## Drosophila melanogaster faf – Probable ubiquitin carboxyl-terminal hydrolase FAF

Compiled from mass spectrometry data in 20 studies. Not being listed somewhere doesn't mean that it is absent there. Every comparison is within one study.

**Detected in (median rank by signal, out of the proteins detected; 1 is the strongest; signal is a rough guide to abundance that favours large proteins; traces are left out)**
preblastoderm embryo extract — rank 160 of 2500 (1 study)
S2R+ cells — rank 240 of 4200 (1 study)
prepupa — rank 600 of 6900 (1 study)
testis — rank 990 of 5700 (1 study)
flight muscle — rank 700 of 2200 (1 study)
midgut — rank 760 of 1900 (2 studies, 390 to 1100)
larva — rank 1300 of 5100 (2 studies, 380 to 2300)
embryo — rank 760 of 1600 (1 study)
whole body — rank 1200 of 3100 (3 studies, 1000 to 2500)
head — rank 1800 of 5300 (3 studies, 1300 to 2100)

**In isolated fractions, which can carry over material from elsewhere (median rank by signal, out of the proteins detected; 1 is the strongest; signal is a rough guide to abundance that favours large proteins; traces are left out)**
S2 cells, lipid droplets — rank 240 of 4100 (1 study)

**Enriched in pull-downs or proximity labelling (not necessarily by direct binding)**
Golgi Mgat2-TurboID vs cytosolic V5-TurboID labeling — NeutrAvidin pull-downs of biotinylated proteins from fat body of Drosophila melanogaster larvae 0 h after wing imaginal disc ablation — 2.5× (n=3)
ER BirA*G3-ER vs cytosolic V5-TurboID labeling — NeutrAvidin pull-downs of biotinylated proteins from fat body of Drosophila melanogaster larvae 0 h after wing imaginal disc ablation — 4.2× (n=3)
cytosolic V5-TurboID vs lacZ without TurboID — NeutrAvidin pull-downs of biotinylated proteins from fat body of non-ablated Drosophila melanogaster larvae, sampled at the 0 h time point — quantified only in cytosolic V5-TurboID (n=3)
Vasa-GFP pull-down vs GFP alone — anti-GFP pull-downs from ovaries of transgenic Drosophila melanogaster flies — 78× (n=3)
MIM-Emerald pull-down vs yw control pull-down — anti-GFP pull-downs from salivary glands of third instar Drosophila melanogaster larvae — 5.1× (n=4)
Cmb:GFP with GFP nanobody-TurboID vs flies without Cmb:GFP — streptavidin pull-downs from testes lysates of Drosophila expressing GFP nanobody-TurboID — 7.3× (n=3)

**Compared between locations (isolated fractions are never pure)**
jump muscle vs flight muscle — Drosophila melanogaster — 2.7× lower (n=2)